# Runx1t1 (Protein CBFA2T1), Mus musculus [Q61909]

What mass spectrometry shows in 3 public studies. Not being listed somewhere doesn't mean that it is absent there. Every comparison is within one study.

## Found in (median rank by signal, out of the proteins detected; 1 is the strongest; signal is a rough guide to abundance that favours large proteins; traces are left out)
  lung  rank 6200 of 9700 (1 study)

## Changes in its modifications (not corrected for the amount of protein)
  S390 phosphorylation (Q61909): dexamethasone vs untreated, both insulin-stimulated, in mouse 3T3-L1 adipocytes differentiated in culture: 2.3-fold lower (n=4)
  S390 phosphorylation (Q61909): TNF vs untreated, both insulin-stimulated, in mouse 3T3-L1 adipocytes differentiated in culture: 2.4-fold higher (n=4)
  S390 phosphorylation (Q61909): dexamethasone vs untreated, both unstimulated, in mouse 3T3-L1 adipocytes differentiated in culture: 2.1-fold lower (n=4)
  S390 phosphorylation (Q61909): TNF vs untreated, both unstimulated, in mouse 3T3-L1 adipocytes differentiated in culture: 2.7-fold higher (n=4)
  S390 phosphorylation (UID13515): 1 Gy X-rays vs unirradiated, 0.5 h after irradiation, in mouse IB10 embryonic stem cells: 1.6-fold lower (n=6)
  T565 phosphorylation (Q61909): TNF vs untreated, both unstimulated, in mouse 3T3-L1 adipocytes differentiated in culture: 3-fold higher (n=4)
  T575 phosphorylation (Q61909): insulin (100 nM, 10 min) vs no insulin, in MPQ-treated cells, in mouse 3T3-L1 adipocytes differentiated in culture: 10-fold lower (n=4)